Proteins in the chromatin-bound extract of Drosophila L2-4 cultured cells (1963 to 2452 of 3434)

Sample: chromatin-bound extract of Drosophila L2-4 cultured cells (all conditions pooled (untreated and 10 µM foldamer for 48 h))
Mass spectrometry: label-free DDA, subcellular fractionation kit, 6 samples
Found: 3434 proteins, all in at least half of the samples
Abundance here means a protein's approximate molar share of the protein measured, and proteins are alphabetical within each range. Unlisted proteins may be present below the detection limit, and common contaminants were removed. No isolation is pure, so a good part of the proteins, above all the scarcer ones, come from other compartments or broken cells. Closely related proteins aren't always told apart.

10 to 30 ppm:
gene,protein_name
Acyp2,Acylphosphatase-2
ADD1,"ADD domain-containing protein 1, isoform A"
Ae2,Anion exchange protein
Ak6,Adenylate kinase isoenzyme 6 homolog
Alg11,"GDP-Man:Man(3)GlcNAc(2)-PP-Dol alpha-1,2-mannosyltransferase"
alpha-Man-Ia,"Mannosyl-oligosaccharide alpha-1,2-mannosidase IA"
anon-87Ab,LD21727p
AnxB11,Annexin B11
Arp6,Actin-related protein 6
ash2,Set1/Ash2 histone methyltransferase complex subunit ASH2
ast,Protein asteroid
BEST:LD19244,"Uncharacterized protein, isoform B"
brm,ATP-dependent helicase brm
c12.1,Protein CWC15 homolog
C3G,Guanine nucleotide-releasing factor 2
Caper,"Caper, isoform A"
Cbs,Cystathionine beta-synthase
Cdc42,Cdc42 homolog
cert,Ceramide transfer protein
cg,"Combgap, isoform F"
CG11337-RD,Polyribonucleotide nucleotidyltransferase
CG13923-RA,"Uncharacterized protein, isoform C"
CG15869,"Uncharacterized protein, isoform C"
CG17014,LD01461p
CG17593-RA,Coiled-coil domain-containing protein 47
CG3251,OTU domain-containing protein CG3251
CG4572-RC,Carboxypeptidase
CG5532,Transmembrane protein 14 homolog
CG6479-RB,"Uncharacterized protein, isoform C"
CG8414,Polynucleotide 5'-hydroxyl-kinase NOL9
Cks85A,Cyclin-dependent kinases regulatory subunit
CLIP-190,Restin homolog
crol,"Crooked legs, isoform F"
CSN3,COP9 signalosome complex subunit 3
Cul3,"Cullin 3, isoform C"
CycK,"Cyclin K, isoform A"
Dbp21E2,DEAD box protein 21E2
didum,"Dilute class unconventional myosin, isoform C"
Dlg5,"Discs large 5, isoform A"
Dmel\CG1142,RE53401p
Dmel\CG11882,FI15955p1
Dmel\CG13126,RE01590p
Dmel\CG13384,SD05512p
Dmel\CG13893,RE68566p
Dmel\CG14352,Regulatory protein zeste
Dmel\CG1983,Pyridoxal phosphate homeostasis protein
Dmel\CG2076,RH72958p
Dmel\CG3061,RH07106p
Dmel\CG32163,N-acetyltransferase domain-containing protein 1
Dmel\CG3335,RRM domain-containing protein
Dmel\CG3534,Xylulose kinase
Dmel\CG3566,Cytochrome b5
Dmel\CG4611,RE45108p
Dmel\CG4658,RE10231p
Dmel\CG5112,LD38433p
Dmel\CG5149,MTOR-associated protein MEAK7
Dmel\CG7054,GH14779p
Dmel\CG7382,Mitochondrial import inner membrane translocase subunit Tim21
Dmel\CG8132,omega-amidase
Dmel\CG8173,RE25723p
Dmel\CG9300,Nucleolar protein 11
DNAlig1,DNA ligase 1
Dph2,2-(3-amino-3-carboxypropyl)histidine synthase subunit 2
Drp1,Dynamin-1-like protein
E(bx),Nucleosome-remodeling factor subunit NURF301
e(r),Protein enhancer of rudimentary
EG:39E1.2,Protein KTI12 homolog
EloB,Elongin B
Evi5,Ecotropic viral integration site 5 ortholog
Fbl6,"F-box and leucine-rich repeat protein 6, isoform A"
Fis1,Mitochondrial fission 1 protein
Fmo-2,Flavin-containing monooxygenase
Fpps,Farnesyl pyrophosphate synthase
Galphai,G protein alpha i subunit
GalT4,LD29807p
GC1,"Glutamate carrier 1, isoform A"
Gclc,Glutamate--cysteine ligase
GMF,Glia maturation factor
Gmppa,Mannose-1-phosphate guanylyltransferase regulatory subunit alpha
Gpo-1,Glycerol-3-phosphate dehydrogenase
Hexo2,Beta-N-acetylhexosaminidase
Hykk,Hydroxylysine kinase
Ide,Insulin-degrading enzyme
IntS12,Integrator complex subunit 12
Ipk2,Kinase
Kif3C,Kinesin-like protein
kri,"Krishah, isoform A"
l(2)34Fd,Nucleolar protein 10
Ldh,L-lactate dehydrogenase
Lnpk,Endoplasmic reticulum junction formation protein lunapark
lqfR,"Liquid facets-Related, isoform D"
Mcad,"Medium-chain specific acyl-CoA dehydrogenase, mitochondrial"
Mec2,Mec2
MEP-1,"MEP-1, isoform A"
mgr,Prefoldin subunit 3
Mink,LD43724p
mip130,LD07342p
miple2,FI07208p
Mlf,Myeloid leukemia factor
Mpi,Mannose-6-phosphate isomerase
mRF1,LD18447p
mrj,DnaJ-related co-chaperone MRJ
mRpL1,Large ribosomal subunit protein uL1m
mRpL17,"39S ribosomal protein L17, mitochondrial"
mRpL21,"Mitochondrial ribosomal protein L21, isoform A"
mRpL23,Large ribosomal subunit protein uL23m
mRpL24,Large ribosomal subunit protein uL24m
mRpL27,"Mitochondrial ribosomal protein L27, isoform A"
mRpL3,Mitochondrial ribosomal protein L3
mRpL46,"39S ribosomal protein L46, mitochondrial"
mRpS18B,"28S ribosomal protein S18-2, mitochondrial"
mRpS31,"28S ribosomal protein S31, mitochondrial"
msn,"Misshapen, isoform A"
mt:Cyt-b,Cytochrome b
Mtp,Microsomal triacylglycerol transfer protein
NAA20,
nAChRbeta3,Nicotinic acetylcholine receptor beta 3 (Dbeta3) subunit
ND-20,"Probable NADH dehydrogenase [ubiquinone] iron-sulfur protein 7, mitochondrial"
ND-B14.7,Complex I-B14.7
ND-B17,Complex I-B17
ND-SGDH,Complex I-SGDH
Nelf-A,Negative elongation factor A
Noc2,Nucleolar complex protein 2
Not1,"Not1, isoform D"
Ns2,Nucleolar GTP-binding protein 2
Nubp2,Cytosolic Fe-S cluster assembly factor Nubp2 homolog
Nup153,Nuclear pore complex protein Nup153
Orct,Organic cation transporter protein
Papss,LD25351p
Pbgs,Delta-aminolevulinic acid dehydratase
Pex11,Peroxin 11
Pfas,Phosphoribosylformylglycinamidine synthase
Pfdn1,GEO07746p1
Pgant7,N-acetylgalactosaminyltransferase 7
PIG-K,Putative GPI-anchor transamidase
Polr3D,FI04119p
Polr3H,DNA-directed RNA polymerase III subunit RPC8
Pop2,CCR4-NOT transcription complex subunit 7
PpV,Serine/threonine-protein phosphatase 6 catalytic subunit
promL,Prominin-like protein
Rab39,FI07418p
Rab4,Small monomeric GTPase
Rif1,Telomere-associated protein RIF1
rig,Gem-associated protein 5
Rnf11,GEO07743p1
Rnmt,mRNA cap guanine-N(7) methyltransferase
Rnp4F,RNA-binding protein 4F
Rox8,"Rox8, isoform B"
RpS15Ab,Small ribosomal subunit protein uS8B
Rrp45,Exosome complex component RRP45
salsa,RNA helicase aquarius
Sas10,Something about silencing protein 10
sbr,Nuclear RNA export factor 1
SCAR,Wiskott-Aldrich syndrome protein family member
schlank,LD18904p
Sec20,IP18173p
Sep15,CG7484 protein
Shc,DShc protein
Sin,"Sex-lethal interactor, isoform C"
sip2,LD08056p
slgA,Proline dehydrogenase
Slmap,Sarcolemmal membrane-associated protein
SMC5,Structural maintenance of chromosomes protein 5
Smn,Survival motor neuron protein
Snp,3'-5' exonuclease Snipper
snRNP-U1-70K,U1 small nuclear ribonucleoprotein 70 kDa
Snx27,LD13361p
spel1,DNA mismatch repair protein spellchecker 1
Spf30,Survival of motor neuron-related-splicing factor 30
spoon,GM14014p
Spt6,Transcription elongation factor SPT6
spz,Protein spaetzle
sra,Protein sarah
SRPK,"SR protein kinase, isoform A"
Stat92E,Signal transducer and transcription activator
Strip,AT20596p
sturkopf,Lipid droplet-associated hydrolase
Tbc1d8-9,GH16847p
TfIIB,Transcription initiation factor IIB
TfIIFalpha,General transcription factor IIF subunit 1
TM9SF2,Transmembrane 9 superfamily member
TMPK,Thymidylate kinase
Trabd,RE12073p
trc,Serine/threonine-protein kinase tricornered
ttm50,Mitochondrial import inner membrane translocase subunit TIM50-C
uex,Unextended protein
Ugt35A1,LD21102p
Uros1,Hydroxymethylbilane hydrolyase [cyclizing]
Vamp7,Vesicle-associated membrane protein 7
Vps20,"Vacuolar protein sorting 20, isoform A"
Vps45,Vacuolar protein sorting-associated protein 45
waw,"Translation factor waclaw, mitochondrial"
wfs1,Wolframin
wol,Dolichyl-phosphate beta-glucosyltransferase
x16,Serine/arginine-rich splicing factor x16
Yod1,Ubiquitin thioesterase Otu1

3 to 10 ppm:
gene,protein_name
Aatf,Protein Aatf
Aats-ser,Seryl-tRNA synthetase
ABCB7,"ATP binding cassette subfamily B member 7, isoform B"
abs,ATP-dependent RNA helicase abstrakt
Ack,Activated Cdc42 kinase Ack
Ack-like,Activated Cdc42 kinase-like
AGBE,"1,4-alpha-glucan branching enzyme"
AIF,"Putative apoptosis-inducing factor 1, mitochondrial"
ais,Probable ATP-dependent RNA helicase DDX52
Alg1,"ALG1, chitobiosyldiphosphodolichol beta-mannosyltransferase"
AMPdeam,AMP deaminase
Ank,"Ankyrin, isoform B"
anon-21Ca,RE22315p
anon-WO0118547.268,LD19311p
AP-1gamma,AP-1 complex subunit gamma
APP-BP1,Nedd8-activating enzyme E1 regulatory subunit
ArfGAP1,"ADP-ribosylation factor GTPase activating protein 1, isoform B"
AsnS,Asparagine synthetase [glutamine-hydrolyzing]
Atg4a,Cysteine protease
Aven,"Apoptosis and caspase activation inhibitor, isoform A"
bark,Protein bark beetle
bbc,"Bb in a boxcar, isoform E"
BcDNA:RE12890,RE12890p
BcDNA:RH17411,GEO09647p1
beag,Beag
beta4GalNAcTB,"Beta1,4-N-acetylgalactosaminyltransferase B"
BG:DS09217.4,Leucine carboxyl methyltransferase 1
bif,"Bifocal, isoform D"
BuGZ,"Bub3 interacting GLEBS and zinc finger domain protein, isoform A"
CaMKII,Calcium/calmodulin-dependent protein kinase type II alpha chain
Cap-G,"Chromosome associated protein G, isoform F"
casp,"Caspar, isoform C"
CDase,Neutral ceramidase
Cdk9,Cyclin-dependent kinase 9
CG12096,26S proteasome non-ATPase regulatory subunit 5
CG13601,Putative OPA3-like protein CG13603
CG14722,WD repeat-containing protein 55 homolog
CG15187,"Uncharacterized protein, isoform C"
CG1704,Acyl-CoA-binding domain-containing protein 6
CG17202,c-Myc-binding protein homolog
CG1737-RA,"Uncharacterized protein, isoform C"
CG31915,Glycosyltransferase 25 family member
CG32281,tRNA (guanine(37)-N(1))-methyltransferase
CG33111-RA,Shootin-1
CG5021,Uncharacterized Golgi apparatus membrane protein-like protein CG5021
CG5382,Zinc finger protein-like 1 homolog
CG5645,Protein KRI1 homolog
cg5800,RNA helicase
CG7611,WD repeat-containing protein 26 homolog
CG7687,LD22337p
CG8054,GH23453p
CG8892-RB,UBX domain-containing protein 7
chb,CLIP-associating protein
Ciao1,Probable cytosolic iron-sulfur protein assembly protein Ciao1
Cip4,"Cdc42-interacting protein 4, isoform J"
ClpX,"Caseinolytic protease chaperone subunit, isoform A"
Coq6,"Ubiquinone biosynthesis monooxygenase COQ6, mitochondrial"
crq,Protein croquemort
CSN1b,COP9 signalosome complex subunit 1b
csul,Protein arginine N-methyltransferase 5
CT11439,Leucine-rich repeat-containing protein 59
CycA,G2/mitotic-specific cyclin-A
Cyp6d4,Probable cytochrome P450 6d4
d3635,"2',5'-phosphodiesterase 12"
Dbp45A,Probable ATP-dependent RNA helicase Dbp45A
Der-1,Derlin-1
Dg,Dystroglycan
dia,Protein diaphanous
Dmel\CG10903,18S rRNA (guanine-N(7))-methyltransferase
Dmel\CG1105,LD44267p
Dmel\CG11151,GEO07753p1
Dmel\CG11961,FXNA-like protease
Dmel\CG1486,Pyridoxal-dependent decarboxylase domain-containing protein 1
Dmel\CG14985,FI11682p
Dmel\CG15784,IP13321p
Dmel\CG16787,FI07217p
Dmel\CG17249,LD14179p
Dmel\CG17271,"Uncharacterized protein, isoform A"
Dmel\CG17508,RE41154p1
Dmel\CG1847,HL02936p
Dmel\CG18596,LP02352p
Dmel\CG2065,NADP-retinol dehydrogenase
Dmel\CG2091,m7GpppX diphosphatase
Dmel\CG2875,LD21615p
Dmel\CG31689,FI05237p
Dmel\CG33116,FI05338p
Dmel\CG3420,RE40412p
Dmel\CG3520,FI21439p1
Dmel\CG3662,Integral membrane protein 2
Dmel\CG3860,Oxysterol-binding protein
Dmel\CG4338,18S rRNA aminocarboxypropyltransferase
Dmel\CG46459,Mitochondrial nucleoid factor 1
Dmel\CG5068,Protein phosphatase methylesterase 1
Dmel\CG5776,LD25466p
Dmel\CG5783,GH05617p
Dmel\CG6230,FI03653p
Dmel\CG6726,N-acyl-aliphatic-L-amino acid amidohydrolase
Dmel\CG6766,Endoplasmic reticulum lectin 1
Dmel\CG7791,Peptidase_M3 domain-containing protein
Dmel\CG7889,FI07229p
Dmel\CG8187,LD35843p
Dmel\CG8237,LD27256p
Dmel\CG8441,LD38910p
Dmel\CG8478,LD23630p
Dmel\CG8547,"Uncharacterized protein, isoform C"
Dmel\CG9257,Malectin domain-containing protein
Dmel\CG9372,Phenoloxidase-activating factor 2
Dmel\CG9643,Protein-lysine N-methyltransferase CG9643
Dmel\CG9706,FI21241p1
Dmel\CG9775,RE74585p
Dmel\CG9915,"Uncharacterized protein, isoform B"
DmP29,LD24657p
DmRH27,RNA helicase
dos,Protein daughter of sevenless
Dp,Transcription factor Dp
Dscam1,Cell adhesion molecule Dscam1
east,EG:133E12.4 protein
ebd1,Earthbound 1
EG:132E8.3,EG:132E8.3 protein
EG:25E8.3,U3 small nucleolar RNA-associated protein 15 homolog
EG:63B12.11,GEO02601p1
EG:8D8.4,EG:8D8.4 protein
egl,"Egalitarian, isoform B"
eIF2B-beta,EG:100G10.3 protein
eIF2B-epsilon,eIF-2B GDP-GTP exchange factor subunit epsilon
Elp1,Elongator complex protein 1
Elp4,Elongator complex protein 4
EMC5,Membrane magnesium transporter
Ent2,"Equilibrative nucleoside transporter 2, isoform A"
EP(2)2054,RNA helicase
Etl1,SWI/SNF-related matrix-associated actin-dependent regulator of chromatin subfamily A containing DEAD/H box 1 homolog
fand,Pre-mRNA-splicing factor syf1 homolog
Flacc,Fl(2)d-associated complex component
FLASH,"FLICE-associated huge protein, isoform A"
fmt,"Fiery mountain, isoform B"
Fntb,Protein farnesyltransferase subunit beta
fzy,Cell division cycle protein 20 homolog
Galt,Probable galactose-1-phosphate uridylyltransferase
GatA,"Glutamyl-tRNA(Gln) amidotransferase subunit A, mitochondrial"
GCC185,FI04457p
Gem4b/Glos/Gem4c,Gem-associated protein 4b
gh06087,"Uncharacterized protein, isoform A"
GlcAT-I,Galactosylgalactosylxylosylprotein 3-beta-glucuronosyltransferase I
Glyp,Glycogen phosphorylase
Golgin245,Golgin-245
GstO2,"Glutathione S transferase O2, isoform B"
GstT3,"Glutathione S transferase T3, isoform A"
Hex-A,Phosphotransferase
hog,GEO12045p1
Hou,Houki
HP1c,Heterochromatin protein 1c
hpo,Serine/threonine-protein kinase hippo
hyd,E3 ubiquitin-protein ligase hyd
Ibf2,Insulator binding factor 2
Ifrd1,Interferon-related developmental regulator 1
imd,Protein immune deficiency
Ing5,Inhibitor of growth protein 5
Ip259,Ribosome biogenesis protein NSA2 homolog
Kdm2,JmjC domain-containing histone demethylation protein 1
Kdsr,3-dehydrosphinganine reductase
L,
l(3)07882,Nucleolar protein 14 homolog
l(3)neo7,U6 snRNA-associated Sm-like protein LSm8
LD30049,LD30049p
lola,"Longitudinals lacking protein, isoform G"
mab-21,Protein mab-21
MAN1,Inner nuclear membrane protein Man1
Mat1,CDK-activating kinase assembly factor MAT1
mbm,Protein mushroom body miniature
mdlc,CG4973 protein
Mes2,"Mesoderm-expressed 2, isoform B"
Mfap1,Microfibrillar-associated protein 1
Motor,Protein movement modulator
mRNA-cap,mRNA-capping enzyme
Mrp4,Multidrug resistance protein 4
mRpL10,Large ribosomal subunit protein uL10m
mRpL20,Large ribosomal subunit protein bL20m
mRpL44,Mitochondrial ribosomal protein L44
mRpL47,Large ribosomal subunit protein uL29m
mRpS10,Small ribosomal subunit protein uS10m
mRpS11,Mitochondrial ribosomal protein S11
mRpS18A,Large ribosomal subunit protein mL66
mRpS7,Small ribosomal subunit protein uS7m
mt:CoI,Cytochrome c oxidase subunit 1
mud,"Mushroom body defect, isoform F"
mys,Integrin beta-PS
Mys45A,Protein SDA1 homolog
Naa30A,N-alpha-acetyltransferase 30A
ND-19,NADH dehydrogenase [ubiquinone] 1 alpha subcomplex subunit 8
ND-30,"NADH dehydrogenase [ubiquinone] iron-sulfur protein 3, mitochondrial"
ND-39,"NADH dehydrogenase (Ubiquinone) 39 kDa subunit, isoform A"
ND-42,"NADH dehydrogenase [ubiquinone] 1 alpha subcomplex subunit 10, mitochondrial"
ND-49,Complex I-49kD
Nepl3,LD31822p
nes,Lysophospholipid acyltransferase 5
NiPp1,Nuclear inhibitor of protein phosphatase 1
Noc1,Nucleolar complex protein 1
Ns4,Guanine nucleotide-binding protein-like 1
Nse4,Non-structural maintenance of chromosomes element 4
Nsun5,28S rRNA (cytosine-C(5))-methyltransferase
Nt5c,GH13262p
Nubpl,Iron-sulfur cluster transfer protein Nubpl
nudE,Nuclear distribution protein nudE homolog
Orc2,Origin recognition complex subunit 2
Orct2,Organic cation transporter-like protein
osa,Trithorax group protein osa
OstStt3,Dolichyl-diphosphooligosaccharide--protein glycotransferase
par-1,Non-specific serine/threonine protein kinase
PEK,Eukaryotic translation initiation factor 2-alpha kinase
Pfdn5,Probable prefoldin subunit 5
Pgant5,Polypeptide N-acetylgalactosaminyltransferase 5
PIG-B,GPI mannosyltransferase 3
PIG-F,Phosphatidylinositol glycan anchor biosynthesis class F
PIP4K,"Phosphatidylinositol 5-phosphate 4-kinase, isoform A"
pll,Serine/threonine-protein kinase pelle
PMCA,Calcium-transporting ATPase
pnt,ETS-like protein pointed
pog,"Smog, isoform B"
POLDIP2,GH11824p
PolE1,DNA polymerase epsilon catalytic subunit 1
polybromo,Polybromo
Pp1alpha-96A,Serine/threonine-protein phosphatase alpha-1 isoform
Ppt1,Palmitoyl-protein thioesterase 1
Prp38,Pre-mRNA-splicing factor 38
PTPMT1,Phosphatidylglycerophosphatase and protein-tyrosine phosphatase 1
QIL1,MICOS complex subunit MIC13 homolog QIL1
rad50,DNA repair protein RAD50
RagC-D,GH16429p
Rbf,Retinoblastoma family protein
Rfc37,Replication factor C subunit 2
rhea,"Rhea, isoform H"
RhoGAP71E,"Rho GTPase activating protein at 71E, isoform F"
RhoGAPp190,Rho GTPase-activating protein 190
RhoGEF2,"Rho guanine nucleotide exchange factor 2, isoform G"
RNaseZ,"Ribonuclease Z, mitochondrial"
RpS19b,Small ribosomal subunit protein eS19B
Rtf1,RNA polymerase-associated protein Rtf1
Sap47,Synapse-associated protein of 47 kDa
Sarm,NAD(+) hydrolase sarm1
scny,Ubiquitin carboxyl-terminal hydrolase 36
Sec16,"Secretory 16, isoform E"
SF1,Branchpoint-bridging protein
Shark,Tyrosine-protein kinase Shark
shep,Protein alan shepard
shot,"Short stop, isoform H"
Slimp,Serine--tRNA synthetase-like protein Slimp
Smyd5,Histone-lysine N-trimethyltransferase SMYD5
Snap29,LD03592p
Spf45,Splicing factor 45
SPoCk,Calcium-transporting ATPase
srp,Box A-binding factor
Srp54,LD29830p
ssp2,LD42058p
Ssu72,Protein-serine/threonine phosphatase
stac,Protein unc-13 homolog 4B
Stt3A,Dolichyl-diphosphooligosaccharide--protein glycotransferase
stwl,"Stonewall, isoform B"
Su(P),Microsomal prostaglandin E synthase 2
Su(var)2-10,LD27861p
Surf4,Surfeit locus protein 4 homolog
Taf6,Transcription initiation factor TFIID subunit 6
Taf9,Transcription initiation factor TFIID subunit 9
Tango1,Transport and Golgi organization protein 1
Tango14,"Ditrans,polycis-polyprenyl diphosphate synthase ((2E,6E)-farnesyldiphosphate specific)"
Tao,Serine/threonine-protein kinase Tao
Tbc1d15-17,TBC1 domain family member 15
Ten-m,Teneurin-m
TfIIEbeta,Transcription initiation factor IIE subunit beta
TfIIFbeta,General transcription factor IIF subunit 2
thoc5,THO complex subunit 5
Tim14,Mitochondrial import inner membrane translocase subunit TIM14
Tim17b,"Translocase of the inner mitochondrial membrane 17b, isoform A"
Tmem208,Transmembrane protein 208
Tnpo,Transportin-1
Tpi,Triosephosphate isomerase
TRAM,Translocating chain-associated membrane protein
tun,Protein N-terminal glutamine amidohydrolase
Ubc4,Ubiquitin-conjugating enzyme E2-22 kDa
Ufc1,Ubiquitin-fold modifier-conjugating enzyme 1
unc-45,FI21225p1
unk,RING finger protein unkempt
Usp8,Ubiquitin carboxyl-terminal hydrolase
vers,LD20590p
Vrp1,GH25793p
Vta1,Vacuolar protein sorting-associated protein VTA1 homolog
wap,DDB1- and CUL4-associated factor 7
Wdr37,WD repeat-containing protein 37
Wrb,AT11343p
yki,Transcriptional coactivator yorkie
YME1L,ATP-dependent zinc metalloprotease YME1L
yuri,"Yuri gagarin, isoform B"
Zfrp8,"Zinc finger protein RP-8, isoform A"
Zip102B,"Zinc/iron regulated transporter-related protein 102B, isoform E"
Zpr1,Zinc finger protein ZPR1